Proteome changes after fibrillarin (FBL) knockdown in human cultured cells at 48 hours (1 to 194 of 388)

Fibrillarin (FBL) is the nucleolar methyltransferase of box C/D snoRNPs. It 2'-O-methylates ribosomal RNA and is needed for ribosome biogenesis. Human cultured cells received an FBL knockdown or a scrambled control, and whole-cell proteomes were compared by TMT mass spectrometry 48 hours later.

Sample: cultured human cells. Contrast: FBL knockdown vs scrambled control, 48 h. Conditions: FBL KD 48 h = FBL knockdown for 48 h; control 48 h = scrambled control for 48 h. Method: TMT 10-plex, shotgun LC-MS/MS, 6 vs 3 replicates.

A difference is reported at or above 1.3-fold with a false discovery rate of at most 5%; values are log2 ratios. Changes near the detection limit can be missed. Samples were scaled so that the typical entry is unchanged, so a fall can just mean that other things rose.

Of 7524 proteins tested, 227 were higher and 161 lower in “FBL KD 48 h” than in “control 48 h”.

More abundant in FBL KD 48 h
Gene	Protein name	Log2 ratio	Replicates agreeing
LOXL4	Lysyl oxidase homolog 4	+3.0	6/6
CACUL1	CDK2-associated and cullin domain-containing protein 1	+1.6	6/6
CD83	CD83 antigen	+1.5	6/6
PANX1	Pannexin-1	+1.4	6/6
CFDP1	Craniofacial development protein 1	+1.2	6/6
GBP2	Guanylate-binding protein 2	+1.1	6/6
GCNT2	N-acetyllactosaminide beta-1,6-N-acetylglucosaminyl-transferase	+1.0	6/6
EPN1	Epsin-1	+1.0	6/6
BIN1	Myc box-dependent-interacting protein 1	+0.9	6/6
CD82	CD82 antigen	+0.9	6/6
TULP3	Tubby-related protein 3	+0.9	6/6
CIRBP	Cold-inducible RNA-binding protein	+0.9	6/6
AZI2	5-azacytidine-induced protein 2	+0.9	6/6
CDKN2D	Cyclin-dependent kinase 4 inhibitor D	+0.9	6/6
HIRIP3	HIRA-interacting protein 3	+0.9	6/6
ECE1	Endothelin-converting enzyme 1	+0.8	6/6
EGFR	Epidermal growth factor receptor	+0.8	6/6
ANKRD40	Ankyrin repeat domain-containing protein 40	+0.8	6/6
OPTN	Optineurin	+0.8	6/6
SCFD1	Sec1 family domain-containing protein 1	+0.8	6/6
PBXIP1	Pre-B-cell leukemia transcription factor-interacting protein 1	+0.8	6/6
PRAG1	Inactive tyrosine-protein kinase PRAG1	+0.8	6/6
SLC5A3	Sodium/myo-inositol cotransporter	+0.8	6/6
STEAP3	Metalloreductase STEAP3	+0.8	6/6
RABEP1	Rab GTPase-binding effector protein 1	+0.8	6/6
VSTM2L	V-set and transmembrane domain-containing protein 2-like protein	+0.8	6/6
FBXL20	F-box/LRR-repeat protein 20	+0.8	6/6
GALNT3	Polypeptide N-acetylgalactosaminyltransferase 3	+0.7	6/6
ANTXR2	Anthrax toxin receptor 2	+0.7	6/6
SAT2	Thialysine N-epsilon-acetyltransferase	+0.7	6/6
NUMA1	Nuclear mitotic apparatus protein 1	+0.7	6/6
ATP10D	Phospholipid-transporting ATPase VD	+0.7	6/6
MGAT4B	Alpha-1,3-mannosyl-glycoprotein 4-beta-N-acetylglucosaminyltransferase B	+0.7	6/6
PLXNA1	Plexin-A1	+0.7	6/6
SLC6A6	Sodium- and chloride-dependent taurine transporter	+0.7	6/6
MTF2	Metal-response element-binding transcription factor 2	+0.7	6/6
IGFBP7	Insulin-like growth factor-binding protein 7	+0.7	6/6
CPEB2	Cytoplasmic polyadenylation element-binding protein 2	+0.7	6/6
EVI2B	Protein EVI2B	+0.7	6/6
CCDC106	Coiled-coil domain-containing protein 106	+0.7	6/6
ENY2	Transcription and mRNA export factor ENY2	+0.7	6/6
WFS1	Wolframin	+0.7	6/6
IQCB1	IQ calmodulin-binding motif-containing protein 1	+0.6	6/6
LMBRD1	Lysosomal cobalamin transport escort protein LMBD1	+0.6	6/6
SPTLC3	Serine palmitoyltransferase 3	+0.6	6/6
WDTC1	WD and tetratricopeptide repeats protein 1	+0.6	6/6
TRIM11	E3 ubiquitin-protein ligase TRIM11	+0.6	6/6
ATXN7L3B	Ataxin-7-like protein 3B	+0.6	6/6
FKBPL	FK506-binding protein-like	+0.6	6/6
ERBB2	Receptor tyrosine-protein kinase erbB-2	+0.6	6/6
TRIM16	Tripartite motif-containing protein 16	+0.6	6/6
CYB5A	Cytochrome b5	+0.6	6/6
NKAP	NF-kappa-B-activating protein	+0.6	6/6
BAIAP2	BAR/IMD domain-containing adapter protein 2	+0.6	6/6
MECP2	Methyl-CpG-binding protein 2	+0.6	6/6
FAM117A	Protein FAM117A	+0.6	6/6
PLEKHA7	Pleckstrin homology domain-containing family A member 7	+0.6	6/6
SHB	SH2 domain-containing adapter protein B	+0.6	6/6
RNF169	E3 ubiquitin-protein ligase RNF169	+0.6	6/6
PAG1	Phosphoprotein associated with glycosphingolipid-enriched microdomains 1	+0.6	6/6
STK10	Serine/threonine-protein kinase 10	+0.6	6/6
RABL6	Rab-like protein 6	+0.6	6/6
FAM168A	Protein FAM168A	+0.6	6/6
FAM3C	Protein FAM3C	+0.6	6/6
CCDC18	Coiled-coil domain-containing protein 18	+0.6	6/6
PPCS	Phosphopantothenate--cysteine ligase	+0.6	6/6
CCDC90B	Coiled-coil domain-containing protein 90B, mitochondrial	+0.6	6/6
PLXNA3	Plexin-A3	+0.6	6/6
MTHFSD	Methenyltetrahydrofolate synthase domain-containing protein	+0.6	6/6
SYTL4	Synaptotagmin-like protein 4	+0.6	6/6
BCL2L12	Bcl-2-like protein 12	+0.6	6/6
SLC38A9	Neutral amino acid transporter 9	+0.6	6/6
ATPAF1	ATP synthase mitochondrial F1 complex assembly factor 1	+0.6	6/6
ATP1B1	Sodium/potassium-transporting ATPase subunit beta-1	+0.6	6/6
TSPAN6	Tetraspanin-6	+0.6	6/6
CCNYL1	Cyclin-Y-like protein 1	+0.6	6/6
PLXNA2	Plexin-A2	+0.6	6/6
VPS37A	Vacuolar protein sorting-associated protein 37A	+0.6	6/6
SECISBP2	Selenocysteine insertion sequence-binding protein 2	+0.6	6/6
TES	Testin	+0.6	6/6
AMOTL1	Angiomotin-like protein 1	+0.6	6/6
SORBS2	Sorbin and SH3 domain-containing protein 2	+0.6	6/6
GALNT10	Polypeptide N-acetylgalactosaminyltransferase 10	+0.6	6/6
CYP1B1	Cytochrome P450 1B1	+0.6	6/6
TMEM184C	Transmembrane protein 184C	+0.6	6/6
CDC37L1	Hsp90 co-chaperone Cdc37-like 1	+0.5	6/6
CLGN	Calmegin	+0.5	6/6
DDX41	Probable ATP-dependent RNA helicase DDX41	+0.5	6/6
IGF2BP3	Insulin-like growth factor 2 mRNA-binding protein 3	+0.5	6/6
ICAM1	Intercellular adhesion molecule 1	+0.5	6/6
GALNT6	Polypeptide N-acetylgalactosaminyltransferase 6	+0.5	6/6
GALNT4	Polypeptide N-acetylgalactosaminyltransferase 4	+0.5	6/6
NPEPPS	Puromycin-sensitive aminopeptidase	+0.5	6/6
TCHP	Trichoplein keratin filament-binding protein	+0.5	6/6
GGCX	Vitamin K-dependent gamma-carboxylase	+0.5	6/6
TYW1	S-adenosyl-L-methionine-dependent tRNA 4-demethylwyosine synthase TYW1	+0.5	6/6
SRP9	Signal recognition particle 9 kDa protein	+0.5	6/6

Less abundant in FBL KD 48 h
Gene	Protein name	Log2 ratio	Replicates agreeing
FBL	rRNA 2'-O-methyltransferase fibrillarin	-1.3	6/6
AKAP12	A-kinase anchor protein 12	-1.2	6/6
LOX	Protein-lysine 6-oxidase	-1.1	6/6
AHNAK2	Protein AHNAK2	-1.0	6/6
RBPMS	RNA-binding protein with multiple splicing	-0.9	6/6
PLCD1	1-phosphatidylinositol 4,5-bisphosphate phosphodiesterase delta-1	-0.9	6/6
DSP	Desmoplakin	-0.9	6/6
MMP1	Interstitial collagenase	-0.9	6/6
MDK	Midkine	-0.9	6/6
ENC1	Ectoderm-neural cortex protein 1	-0.9	6/6
CNTNAP1	Contactin-associated protein 1	-0.8	6/6
MT1H	Metallothionein-1H	-0.8	6/6
RGMB	Repulsive guidance molecule B	-0.8	6/6
MT2A	Metallothionein-2	-0.8	6/6
MT1X	Metallothionein-1X	-0.8	6/6
TANC2	Protein TANC2	-0.8	6/6
GPD1L	Glycerol-3-phosphate dehydrogenase 1-like protein	-0.8	6/6
ARHGAP29	Rho GTPase-activating protein 29	-0.8	6/6
LDAH	Lipid droplet-associated hydrolase	-0.8	6/6
MT1E	Metallothionein-1E	-0.8	6/6
LLGL2	LLGL scribble cell polarity complex component 2	-0.8	6/6
NT5DC3	5'-nucleotidase domain-containing protein 3	-0.8	6/6
C18orf32	UPF0729 protein C18orf32	-0.8	6/6
ZNF761	Zinc finger protein 761	-0.8	6/6
NOP58	Nucleolar protein 58	-0.7	6/6
CDCA7L	Cell division cycle-associated 7-like protein	-0.7	6/6
RRM1	Ribonucleoside-diphosphate reductase large subunit	-0.7	6/6
PLEKHA6	Pleckstrin homology domain-containing family A member 6	-0.7	6/6
NUDT12	NAD-capped RNA hydrolase NUDT12	-0.7	6/6
NCS1	Neuronal calcium sensor 1	-0.7	6/6
FBLIM1	Filamin-binding LIM protein 1	-0.7	6/6
PAK2	Serine/threonine-protein kinase PAK 2	-0.7	6/6
GLUL	Glutamine synthetase	-0.7	6/6
ENTPD3	Ectonucleoside triphosphate diphosphohydrolase 3	-0.7	6/6
MBLAC2	Acyl-coenzyme A thioesterase MBLAC2	-0.7	6/6
G0S2	G0/G1 switch protein 2	-0.7	6/6
CCN2	CCN family member 2	-0.6	6/6
TTL	Tubulin--tyrosine ligase	-0.6	6/6
TYMP	Thymidine phosphorylase	-0.6	6/6
ERRFI1	ERBB receptor feedback inhibitor 1	-0.6	6/6
MGST1	Microsomal glutathione S-transferase 1	-0.6	6/6
UGT8	2-hydroxyacylsphingosine 1-beta-galactosyltransferase	-0.6	6/6
NOP56	Nucleolar protein 56	-0.6	6/6
PROCR	Endothelial protein C receptor	-0.6	6/6
RRM2	Ribonucleoside-diphosphate reductase subunit M2	-0.6	6/6
HINT3	Adenosine 5'-monophosphoramidase HINT3	-0.6	6/6
ATPAF2	ATP synthase mitochondrial F1 complex assembly factor 2	-0.6	6/6
EIF2A	Eukaryotic translation initiation factor 2A	-0.6	6/6
FDFT1	Squalene synthase	-0.6	6/6
RTKN	Rhotekin	-0.6	6/6
L3HYPDH	Trans-3-hydroxy-L-proline dehydratase	-0.6	6/6
ETNK1	Ethanolamine kinase 1	-0.6	6/6
USP22	Ubiquitin carboxyl-terminal hydrolase 22	-0.6	6/6
RPIA	Ribose-5-phosphate isomerase	-0.6	6/6
RRP12	RRP12-like protein	-0.6	6/6
PAK1	Serine/threonine-protein kinase PAK 1	-0.6	6/6
NAV3	Neuron navigator 3	-0.6	6/6
TANC1	Protein TANC1	-0.6	6/6
KLHL24	Kelch-like protein 24	-0.6	6/6
FRAS1	Extracellular matrix organizing protein FRAS1	-0.6	6/6
PIEZO1	Piezo-type mechanosensitive ion channel component 1	-0.5	6/6
WDFY1	WD repeat and FYVE domain-containing protein 1	-0.5	6/6
SPANXB1	Sperm protein associated with the nucleus on the X chromosome B1	-0.5	6/6
NR2F2	COUP transcription factor 2	-0.5	6/6
RRP8	Ribosomal RNA-processing protein 8	-0.5	6/6
STBD1	Starch-binding domain-containing protein 1	-0.5	6/6
NR2F6	Nuclear receptor subfamily 2 group F member 6	-0.5	6/6
ARMCX2	Armadillo repeat-containing X-linked protein 2	-0.5	6/6
TMEM50B	Transmembrane protein 50B	-0.5	6/6
ASL	Argininosuccinate lyase	-0.5	6/6
CRABP2	Cellular retinoic acid-binding protein 2	-0.5	6/6
SPTLC2	Serine palmitoyltransferase 2	-0.5	6/6
CSPG4	Chondroitin sulfate proteoglycan 4	-0.5	6/6
L1CAM	Neural cell adhesion molecule L1	-0.5	6/6
CYBA	Cytochrome b-245 light chain	-0.5	6/6
TEAD3	Transcriptional enhancer factor TEF-5	-0.5	6/6
PRKCQ	Protein kinase C theta type	-0.5	6/6
RNF4	E3 ubiquitin-protein ligase RNF4	-0.5	6/6
TMX4	Thioredoxin-related transmembrane protein 4	-0.5	6/6
PARL	Presenilin-associated rhomboid-like protein, mitochondrial	-0.5	6/6
TECPR1	Tectonin beta-propeller repeat-containing protein 1	-0.5	6/6
SORBS3	Vinexin	-0.5	6/6
CYP51A1	Lanosterol 14-alpha demethylase	-0.5	6/6
GSDME	Gasdermin-E	-0.5	6/6
PSAT1	Phosphoserine aminotransferase	-0.5	6/6
ABLIM1	Actin-binding LIM protein 1	-0.5	6/6
ANKRD50	Ankyrin repeat domain-containing protein 50	-0.5	6/6
PRXL2B	Prostamide/prostaglandin F synthase	-0.5	6/6
NR2F1	COUP transcription factor 1	-0.5	6/6
DCAF1	DDB1- and CUL4-associated factor 1	-0.5	6/6
PACSIN3	Protein kinase C and casein kinase substrate in neurons protein 3	-0.5	6/6
CRYL1	Lambda-crystallin homolog	-0.5	6/6
PTK6	Protein-tyrosine kinase 6	-0.5	6/6
LRP1	Prolow-density lipoprotein receptor-related protein 1	-0.5	6/6
ACADVL	Very long-chain specific acyl-CoA dehydrogenase, mitochondrial	-0.5	6/6
PM20D2	Xaa-Arg dipeptidase	-0.5	6/6
ENOPH1	Enolase-phosphatase E1	-0.5	6/6

FBL itself is clearly reduced, and so is NOP58, its core partner in box C/D snoRNPs. The rRNA-processing methyltransferase RRP8 is also lower. Several metallothioneins decrease, while immune-related proteins such as GBP2 and CD83 increase.